Title: VMA6 (V-type proton ATPase subunit d), Saccharomyces cerevisiae

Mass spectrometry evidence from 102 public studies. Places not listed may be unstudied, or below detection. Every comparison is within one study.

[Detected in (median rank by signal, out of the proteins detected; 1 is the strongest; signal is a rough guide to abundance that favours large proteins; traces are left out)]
- cultured cells: no. 650 of 3000 (84 studies, middle half 480 to 800)
- meiotic cells: no. 650 of 2600 (1 study)
- colonies: no. 640 of 2500 (1 study)

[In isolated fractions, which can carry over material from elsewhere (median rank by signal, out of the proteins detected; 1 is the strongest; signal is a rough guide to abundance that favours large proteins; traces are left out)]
- cultured cells, vacuolar membrane: no. 45 of 2600 (1 study)
- cultured cells, 6,000 g pellet: no. 70 of 4000 (1 study)
- cultured cells, vacuoles: no. 86 of 1600 (4 studies, 30 to 130)
- cultured cells, 12,000 g pellet: no. 140 of 3600 (1 study)
- cultured cells, 3,000 g pellet: no. 220 of 3900 (1 study)
- cultured cells, 1,000 g pellet: no. 240 of 3900 (1 study)
- cultured cells, 24,000 g pellet: no. 240 of 3400 (1 study)
- cultured cells, ER membranes, Elo3 immunoisolation: no. 220 of 2100 (1 study)
- cultured cells, insoluble fraction: no. 280 of 3000 (2 studies, 260 to 310)
- cultured cells, carbonate-washed membranes: no. 310 of 2900 (1 study)
- cultured cells, ribosomes: no. 250 of 1900 (1 study)
- cultured cells, mitochondria: no. 340 of 2900 (4 studies, 180 to 510)
- cultured cells, ER membranes, Rtn1 immunoisolation: no. 320 of 2300 (1 study)
- cultured cells, nucleus: no. 390 of 3400 (2 studies, 240 to 540)
- cultured cells, crude membranes: no. 500 of 3500 (1 study)
- cultured cells, soluble fraction: no. 550 of 2700 (2 studies, 380 to 720)
- cultured cells, 78,000 g pellet: no. 660 of 2800 (1 study)
- cultured cells, chromatin: no. 880 of 4600 (1 study)

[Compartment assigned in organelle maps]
- vacuole: yeast cells

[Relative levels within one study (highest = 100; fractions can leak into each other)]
- fractions of cultured cells: carbonate-washed membranes 100, crude membranes 66, ER membranes, Rtn1 immunoisolation 65, whole 31
- fractions of cultured cells: 6,000 g pellet 100, 12,000 g pellet 52, 3,000 g pellet 47, 1,000 g pellet 41, down to cytosol 3

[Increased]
- nitrogen limitation (C/N 30) vs carbon limitation [Saccharomyces cerevisiae chemostat cultures at dilution rate 0.2 per hour]: 2.6× (n=2)
- nitrogen limitation (C/N 50) vs carbon limitation [Saccharomyces cerevisiae chemostat cultures at dilution rate 0.2 per hour]: 3.3× (n=2)
- nitrogen limitation (C/N 115) vs carbon limitation [Saccharomyces cerevisiae chemostat cultures at dilution rate 0.2 per hour]: 3.5× (n=2)

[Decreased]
- 10 mM 3-AT (15 min) vs untreated, monosome fraction [sucrose gradient fractions of formaldehyde-crosslinked cytoplasmic extracts from Saccharomyces cerevisiae BY4741 cells]: 2.3× (n=4)
- desiccated and rehydrated soluble fraction vs total lysate [clarified lysate of Saccharomyces cerevisiae BY4742 cells from log-phase culture]: 3.6× (n=3)

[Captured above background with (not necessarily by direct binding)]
- Phb2-FLAG pull-down vs untagged wild-type control, LDS elution [anti-FLAG pull-downs from lysed mitochondria of Saccharomyces cerevisiae]: 3.4× (n=3)

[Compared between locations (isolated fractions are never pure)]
- Elo3-isolated ER membranes vs whole cell lysate [Saccharomyces cerevisiae cells expressing Elo3 bait grown in SCD complete medium]: 6.4× higher (n=3)
- Rtn1-isolated ER membranes vs whole cell lysate [Saccharomyces cerevisiae cells expressing Rtn1 bait grown in SCD complete medium]: 5.4× higher (n=3)